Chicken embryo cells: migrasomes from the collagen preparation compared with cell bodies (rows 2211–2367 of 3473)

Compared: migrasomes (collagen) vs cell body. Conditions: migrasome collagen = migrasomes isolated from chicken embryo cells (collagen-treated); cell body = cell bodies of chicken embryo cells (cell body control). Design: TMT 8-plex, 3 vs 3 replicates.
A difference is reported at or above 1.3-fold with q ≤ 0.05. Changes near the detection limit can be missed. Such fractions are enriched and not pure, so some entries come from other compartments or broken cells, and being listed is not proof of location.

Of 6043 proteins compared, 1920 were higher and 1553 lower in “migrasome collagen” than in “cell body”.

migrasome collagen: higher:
GNS (N-acetylglucosamine-6-sulfatase) [F1NI04]; 2.1-fold, 3/3 agree, q=0.001
SCARF2 (Uncharacterized protein) [A0A1D5NYT1]; 2.1-fold, 3/3 agree, q=0.03
SULF2 (Extracellular sulfatase) [E1BZH8]; 2.1-fold, 3/3 agree, q=0.004
RHBDF1 (Rhomboid domain-containing protein) [E1C4R0]; 2.1-fold, 3/3 agree, q=0.003
FUNDC2 (Uncharacterized protein) [A0A1D5PY21]; 2.1-fold, 3/3 agree, q=0.0001
ADGRL2 (Uncharacterized protein) [A0A1D5PT55]; 2.1-fold, 3/3 agree, q=0.003
RNASET2 (Uncharacterized protein) [E1C5F2]; 2.1-fold, 3/3 agree, q=0.0002
SERHL (AB hydrolase-1 domain-containing protein) [F1NJK4]; 2.1-fold, 3/3 agree, q=0.0003
PRKCDBP (Uncharacterized protein) [R4GFH1]; 2.1-fold, 3/3 agree, q=0.0002
COL4A1 (Collagen IV NC1 domain-containing protein) [A0A1D5P8P3]; 2.1-fold, 3/3 agree, q=0.0008
SLC12A9 (Uncharacterized protein) [A0A1D5PB75]; 2.1-fold, 3/3 agree, q=0.0002
TGFB2 (Transforming growth factor beta) [F1NNP2]; 2.1-fold, 3/3 agree, q=0.0003
PTRH2 (Aminoacyl-tRNA hydrolase) [E1BWS4]; 2.1-fold, 3/3 agree, q=0.0007
SLC22A16 (MFS domain-containing protein) [F1NS34]; 2.1-fold, 3/3 agree, q=0.0002
CTBS (Glyco_18 domain-containing protein) [F1NRM4]; 2.1-fold, 3/3 agree, q=0.0008
SLC30A6 (Zinc transporter 6) [A0A452J7U2]; 2.1-fold, 3/3 agree, q=0.0002
NOD1 (Uncharacterized protein) [A0A1D5PTE0]; 2.1-fold, 3/3 agree, q=8e-05
M6PR (Uncharacterized protein) [A0A1L1RMY8]; 2.1-fold, 3/3 agree, q=0.0001
A0A1L1RJ05 (Uroplakin 3B); 2.1-fold, 3/3 agree, q=0.0003
GUSB (Uncharacterized protein) [A0A1L1RSD2]; 2.1-fold, 3/3 agree, q=0.0004
MAN2A2 (Alpha-mannosidase) [A0A1D5PJD4]; 2.1-fold, 3/3 agree, q=0.003
ATP11A (Phospholipid-transporting ATPase) [A0A1D5PVD3]; 2.1-fold, 3/3 agree, q=0.0004
ATP9B (Phospholipid-transporting ATPase) [A0A1D5P8E2]; 2.1-fold, 3/3 agree, q=0.009
SUMF1 (Uncharacterized protein) [A0A1D5PSI9]; 2.1-fold, 3/3 agree, q=0.0008
PTPRF (Protein-tyrosine-phosphatase) [A0A1D5P2D6]; 2.1-fold, 3/3 agree, q=0.003
SEL1L3 (Uncharacterized protein) [A0A3Q3ARB4]; 2.1-fold, 3/3 agree, q=0.04
ABHD14A (AB hydrolase-1 domain-containing protein) [A0A1L1RVM7]; 2.1-fold, 3/3 agree, q=0.0006
TECTB (Beta-tectorin) [F1NR18]; 2.1-fold, 3/3 agree, q=0.008
A0A3Q2TZA4 (A2M_recep domain-containing protein); 2.1-fold, 3/3 agree, q=0.003
FAT1 (Uncharacterized protein) [A0A3Q2UCD0]; 2.1-fold, 3/3 agree, q=0.008
ERO1B (Uncharacterized protein) [A0A1D5P5D8]; 2.1-fold, 3/3 agree, q=0.0005
ACPP (Uncharacterized protein) [A0A1D5P5I5]; 2.1-fold, 3/3 agree, q=0.001
ACTA1 (Actin, alpha skeletal muscle) [P68139]; 2.1-fold, 3/3 agree, q=0.006
LIPML2 (Lipase) [A0A1L1RW86]; 2.1-fold, 3/3 agree, q=0.005
VEGFD (PDGF_2 domain-containing protein) [A0A1L1RNL9]; 2.1-fold, 3/3 agree, q=0.0001
PTPRB (Uncharacterized protein) [A0A1D5PDF4]; 2.1-fold, 3/3 agree, q=0.006
TPP1 (Tripeptidyl aminopeptidase) [A0A1D5P1E1]; 2.1-fold, 3/3 agree, q=0.003
EMILIN2 (Uncharacterized protein) [A0A1D5P4I7]; 2.1-fold, 3/3 agree, q=9e-05
AP2M1 (AP-2 complex subunit mu) [Q5ZMP6]; 2.1-fold, 3/3 agree, q=0.0001
ADAMTS2 (Uncharacterized protein) [A0A1D5PAK0]; 2.1-fold, 3/3 agree, q=0.01
LOC107049991 (EH domain containing 2) [A0A1D5PH79]; 2.1-fold, 3/3 agree, q=0.0001
SGTB (TPR_REGION domain-containing protein) [F1NA82]; 2.1-fold, 3/3 agree, q=0.0001
POSTN (Uncharacterized protein) [A0A3Q2U1B0]; 2.1-fold, 3/3 agree, q=0.0006
OLFM2 (Olfactomedin-like domain-containing protein) [A0A3Q2TSI1]; 2.1-fold, 3/3 agree, q=0.0002
KIAA1210 (DUF4592 domain-containing protein) [A0A3Q2U5W0]; 2.1-fold, 3/3 agree, q=0.05
PIGM (GPI alpha-1,4-mannosyltransferase I, catalytic subunit) [Q5F380]; 2.1-fold, 3/3 agree, q=0.03
ALG6 (Dolichyl pyrophosphate Man9GlcNAc2 alpha-1,3-glucosyltransferase) [Q802T2]; 2.1-fold, 3/3 agree, q=6e-05
GAAGSD (P-type domain-containing protein) [A0A1D5P2Y5]; 2.1-fold, 3/3 agree, q=0.0003
SCAP (SREBF chaperone) [Q5F3Q8]; 2.1-fold, 3/3 agree, q=0.004
P4HA2 (Procollagen-proline 4-dioxygenase) [A0A3Q2UBD2]; 2-fold, 3/3 agree, q=0.0004
CNTNAP1 (Uncharacterized protein) [F1NAE5]; 2-fold, 3/3 agree, q=0.0006
CYP2J23 (Uncharacterized protein) [A0A1L1RVS8]; 2-fold, 3/3 agree, q=0.004
FREM2 (Uncharacterized protein) [A0A1D5PEU2]; 2-fold, 3/3 agree, q=0.0002
GEM (Uncharacterized protein) [A0A1D5PHS5]; 2-fold, 3/3 agree, q=0.007
H3-IX (Histone H3.3) [P84247]; 2-fold, 3/3 agree, q=0.0001
AGPAT5 (PlsC domain-containing protein) [E1BSZ0]; 2-fold, 3/3 agree, q=0.0001
TTLL8 (Uncharacterized protein) [A0A1D5P4Q8]; 2-fold, 3/3 agree, q=0.0004
LOC107050163 (Uncharacterized protein) [A0A3Q2U525]; 2-fold, 3/3 agree, q=0.0001
ANXA5 (Annexin A5) [P17153]; 2-fold, 3/3 agree, q=0.0002
STXBP1 (Syntaxin-binding protein 1) [A0A1D5PHU2]; 2-fold, 3/3 agree, q=0.0002
POMT1 (Dolichyl-phosphate-mannose--protein mannosyltransferase) [F1NMM0]; 2-fold, 3/3 agree, q=0.0001
CRELD1 (Cysteine rich with EGF like domains 1) [A0A3Q2TSI8]; 2-fold, 3/3 agree, q=0.04
CCDC80 (Coiled-coil domain-containing protein 80) [Q8AXP2]; 2-fold, 3/3 agree, q=0.001
B4GALNT3 (Beta-1,4-N-acetylgalactosaminyltransferase) [F1NN69]; 2-fold, 3/3 agree, q=0.0007
SLIT2 (Uncharacterized protein) [A0A1D5PBR7]; 2-fold, 3/3 agree, q=0.02
HBAA (Hemoglobin subunit alpha-A) [P01994]; 2-fold, 3/3 agree, q=0.0007
TFPI2 (Uncharacterized protein) [A0A3Q2TS20]; 2-fold, 3/3 agree, q=0.05
A0A3Q2TXZ7 (Collagen IV NC1 domain-containing protein); 2-fold, 3/3 agree, q=0.006
ATP2C1 (Calcium-transporting ATPase) [A0A1D5PNK7]; 2-fold, 3/3 agree, q=0.002
FETUB (Uncharacterized protein) [F1NHT5]; 2-fold, 3/3 agree, q=0.0001
POGLUT1 (CAP10 domain-containing protein) [Q5F3Z2]; 2-fold, 3/3 agree, q=0.0001
KIF23 (Kinesin-like protein) [A0A1D5PCT6]; 2-fold, 3/3 agree, q=0.0005
SUMF2 (FGE-sulfatase domain-containing protein) [F1NWF3]; 2-fold, 3/3 agree, q=0.002
DAAM1 (Uncharacterized protein) [F1NH09]; 2-fold, 3/3 agree, q=0.001
VTG3 (Phosvitin) [A0A3Q2U347]; 2-fold, 3/3 agree, q=0.002
TGFB1 (Transforming growth factor beta-1 proprotein) [P09531]; 2-fold, 3/3 agree, q=0.0003
PI4KA (Uncharacterized protein) [A0A1D5NY86]; 2-fold, 3/3 agree, q=0.0002
PROS1 (Vitamin K-dependent protein S) [A0A3Q2U504]; 2-fold, 3/3 agree, q=0.02
A0A3Q2TY54 (PLD phosphodiesterase domain-containing protein); 2-fold, 3/3 agree, q=0.0004

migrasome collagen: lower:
DDX1 (ATP-dependent RNA helicase DDX1) [F1NV49]; 1.5-fold, 3/3 agree, q=0.006
ALAD (Delta-aminolevulinic acid dehydratase) [F1NN49]; 1.5-fold, 3/3 agree, q=0.01
BPNT1 (Uncharacterized protein) [F1P2D2]; 1.5-fold, 3/3 agree, q=0.007
SMAP2 (Stromal membrane-associated protein 2) [Q5F413]; 1.5-fold, 3/3 agree, q=0.0006
GOLGA4 (GRIP domain-containing protein) [A0A3Q2UCL0]; 1.5-fold, 3/3 agree, q=0.0005
APLF (Uncharacterized protein) [E1BU46]; 1.5-fold, 3/3 agree, q=0.006
SNUPN (Snurportin-1) [Q5ZI43]; 1.5-fold, 3/3 agree, q=0.0005
OSBPL1A (Oxysterol-binding protein) [A0A1D5P9N8]; 1.5-fold, 3/3 agree, q=0.008
ISY1 (Uncharacterized protein) [F1P220]; 1.5-fold, 3/3 agree, q=0.005
SMAP1 (Arf-GAP domain-containing protein) [E1BX68]; 1.5-fold, 3/3 agree, q=0.002
BORCS7 (BLOC-1-related complex subunit 7) [A0A1L1RK18]; 1.5-fold, 3/3 agree, q=0.008
PBX1A (Pre-B-cell leukemia transcription factor 1) [Q9IB15]; 1.5-fold, 3/3 agree, q=0.006
PHLPP1 (Uncharacterized protein) [F1NJB8]; 1.5-fold, 3/3 agree, q=0.009
FAM175B (MPN domain-containing protein) [Q5F351]; 1.5-fold, 3/3 agree, q=0.005
DPH5 (Diphthine methyl ester synthase) [F1P418]; 1.5-fold, 3/3 agree, q=0.001
CHCHD2P9 (CHCH domain-containing protein) [A0A1L1RVP3]; 1.5-fold, 3/3 agree, q=0.0009
MAP7D1 (Uncharacterized protein) [F1NYV3]; 1.5-fold, 3/3 agree, q=0.02
NIT2 (CN hydrolase domain-containing protein) [A0A1D5P6M8]; 1.5-fold, 3/3 agree, q=0.001
VAPA (Vesicle-associated membrane protein-associated protein A) [A0A1L1RPC6]; 1.5-fold, 3/3 agree, q=0.02
NGLY1 (N-glycanase 1) [F1NWD4]; 1.5-fold, 3/3 agree, q=0.0006
DNAJC7 (Uncharacterized protein) [A0A1D5P709]; 1.5-fold, 3/3 agree, q=0.002
NHP2 (Ribonucloprotein) [A0A1D5P1P9]; 1.5-fold, 3/3 agree, q=0.03
SMCHD1 (SMC hinge domain-containing protein) [E1C832]; 1.5-fold, 3/3 agree, q=0.0004
RAD23A (UV excision repair protein RAD23) [A0A1D5P2K1]; 1.5-fold, 3/3 agree, q=0.0009
ZNF622 (Zinc finger protein 622) [A0A1D5PB45]; 1.5-fold, 3/3 agree, q=0.001
ASAP2 (Uncharacterized protein) [F1NKX8]; 1.5-fold, 3/3 agree, q=0.002
C8H1orf123 (CXXC motif containing zinc binding protein) [R4GKJ0]; 1.5-fold, 3/3 agree, q=0.0005
GSK3A (Glycogen synthase kinase-3 beta) [A0A3Q2TVV5]; 1.5-fold, 3/3 agree, q=0.01
PDCD6IP (BRO1 domain-containing protein) [A0A1D5PLK6]; 1.5-fold, 3/3 agree, q=0.003
NASP (TPR_REGION domain-containing protein) [A0A3Q2UF99]; 1.5-fold, 3/3 agree, q=0.009
A0A3Q2U8W3 (TNase-like domain-containing protein); 1.5-fold, 3/3 agree, q=0.01
GAPVD1 (Uncharacterized protein) [A0A3Q2U5Y6]; 1.5-fold, 3/3 agree, q=0.0008
UAP1 (Uncharacterized protein) [A0A1D5PAQ3]; 1.5-fold, 3/3 agree, q=0.0004
GLUL (Glutamine synthetase) [A0A3Q2UDQ2]; 1.5-fold, 3/3 agree, q=0.006
PPM1A (PPM-type phosphatase domain-containing protein) [E1BVM8]; 1.5-fold, 3/3 agree, q=0.0006
CSRP2 (Cysteine and glycine-rich protein 2) [A0A1D5NYM7]; 1.5-fold, 3/3 agree, q=0.03
CHMP2B (Charged multivesicular body protein 2b) [F1NR65]; 1.5-fold, 3/3 agree, q=0.0003
DENND4C (Uncharacterized protein) [F1NQ24]; 1.5-fold, 3/3 agree, q=0.001
OPTN (Optineurin) [Q90Z16]; 1.5-fold, 3/3 agree, q=0.0003
DDRGK1 (DDRGK domain-containing protein 1) [E1BUR3]; 1.5-fold, 3/3 agree, q=0.02
LOC112530162 (Uncharacterized protein) [A0A3Q2UDS0]; 1.5-fold, 3/3 agree, q=0.02
SRSF7L (Serine/arginine-rich splicing factor 7) [A0A1D5PX32]; 1.5-fold, 3/3 agree, q=0.03
PRDX1 (Peroxiredoxin-1) [P0CB50]; 1.5-fold, 3/3 agree, q=0.003
CACYBP (Calcyclin-binding protein) [E1BQN9]; 1.5-fold, 3/3 agree, q=0.0006
SBDS (Ribosome maturation protein SBDS) [Q5ZIY4]; 1.5-fold, 3/3 agree, q=0.0003
C33H12orf10 (Uncharacterized protein) [A0A1D5P0D2]; 1.5-fold, 3/3 agree, q=0.02
PNAT3 (Arylamine N-acetyltransferase) [A0A3Q2TWP4]; 1.5-fold, 3/3 agree, q=0.01
RSL1D1 (Uncharacterized protein) [A0A1D5NWM7]; 1.5-fold, 3/3 agree, q=0.002
DER (D-erythrulose reductase) [Q8JIS3]; 1.5-fold, 3/3 agree, q=0.0005
TPT1 (Translationally-controlled tumor protein homolog) [P43347]; 1.5-fold, 3/3 agree, q=0.04
PTPN12 (Uncharacterized protein) [A0A3Q3AP00]; 1.5-fold, 3/3 agree, q=0.0003
PI4KB (Uncharacterized protein) [A0A1D5NW36]; 1.5-fold, 3/3 agree, q=0.04
MIA2 (SH3 domain-containing protein) [A0A3Q3A7M9]; 1.5-fold, 3/3 agree, q=0.01
FAM114A2 (Uncharacterized protein) [E1BYZ4]; 1.5-fold, 3/3 agree, q=0.008
TAPP2 (Tandem PH domain-containing protein-2) [Q9DF37]; 1.5-fold, 3/3 agree, q=0.005
OAT (Ornithine--oxo-acid aminotransferase) [Q5ZJ29]; 1.5-fold, 3/3 agree, q=0.002
POLR2B (DNA-directed RNA polymerase subunit beta) [F1NCB0]; 1.5-fold, 3/3 agree, q=0.004
LOC424588 (Uncharacterized protein) [E1C1L5]; 1.5-fold, 3/3 agree, q=0.006
SF3B3 (CPSF_A domain-containing protein) [A0A1D6UPS9]; 1.5-fold, 3/3 agree, q=0.04
POLE3 (CBFD_NFYB_HMF domain-containing protein) [F1P2L0]; 1.5-fold, 3/3 agree, q=0.01
CCDC186 (Uncharacterized protein) [A0A3Q2UFQ7]; 1.5-fold, 3/3 agree, q=0.003
NELFE (Negative elongation factor E) [A0A3Q2UGX9]; 1.5-fold, 3/3 agree, q=0.007
LOC100858869 (Uncharacterized protein) [A0A3Q2TVF9]; 1.5-fold, 3/3 agree, q=0.001
COG3 (Component of oligomeric Golgi complex 3) [F1NXB9]; 1.5-fold, 3/3 agree, q=0.002
MRPS2 (Uncharacterized protein) [A0A1L1RQR5]; 1.5-fold, 3/3 agree, q=0.02
TRMT5 (tRNA (guanine(37)-N1)-methyltransferase) [F1NFG8]; 1.5-fold, 3/3 agree, q=0.03
UBE2L6 (UBC core domain-containing protein) [A0A3Q2UHQ2]; 1.5-fold, 3/3 agree, q=0.02
GOSR1 (Golgi SNAP receptor complex member 1) [F1NW80]; 1.5-fold, 3/3 agree, q=0.0006
RBM22 (Pre-mRNA-splicing factor RBM22) [A0A1L1RIY7]; 1.5-fold, 3/3 agree, q=0.02
OLA1 (Obg-like ATPase 1) [A0A452J806]; 1.5-fold, 3/3 agree, q=0.02
YBX1 (Y-box-binding protein 1) [A0A1D5PN25]; 1.5-fold, 3/3 agree, q=0.0002
POLR3A (DNA-directed RNA polymerase III subunit RPC1) [Q5ZL98]; 1.5-fold, 3/3 agree, q=0.001
FAM21C (CAP-ZIP_m domain-containing protein) [F1NZV4]; 1.5-fold, 3/3 agree, q=0.003
EP300 (Histone acetyltransferase) [E1BSS0]; 1.5-fold, 3/3 agree, q=0.0005
AFTPH (Clathrin_bdg domain-containing protein) [A0A3Q2UH35]; 1.5-fold, 3/3 agree, q=0.004
BIN3 (BAR domain-containing protein) [A0A3Q2U981]; 1.5-fold, 3/3 agree, q=0.002
SCFD1 (Uncharacterized protein) [F1NH65]; 1.5-fold, 3/3 agree, q=0.01
SRR (PALP domain-containing protein) [F1N9S5]; 1.5-fold, 3/3 agree, q=0.008